## Zea mays 2_3-bisphosphoglycerate-independent phosphoglycerate mutase (LOC542578)

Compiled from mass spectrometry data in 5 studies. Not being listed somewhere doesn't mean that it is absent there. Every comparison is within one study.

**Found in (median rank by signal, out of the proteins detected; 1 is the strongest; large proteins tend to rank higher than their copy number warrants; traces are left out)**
- root — #84 of 3100 (2 studies, 54 to 110)
- leaf — #240 of 1500 (3 studies, 220 to 500)
- embryo — #330 of 1700 (1 study)
- callus — #410 of 1400 (1 study)

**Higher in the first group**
- callus induced in culture from mature zygotic embryos of maize Tuxpeño VS-535 vs mature zygotic embryos of maize Tuxpeño VS-535; callus induced from mature embryo (one month) vs mature embryo: 2-fold (n=3)

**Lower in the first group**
- mature zygotic embryos of maize Tuxpeño VS-535 vs immature zygotic embryos of maize Tuxpeño VS-535; mature embryo vs immature embryo: 1.9-fold (n=3)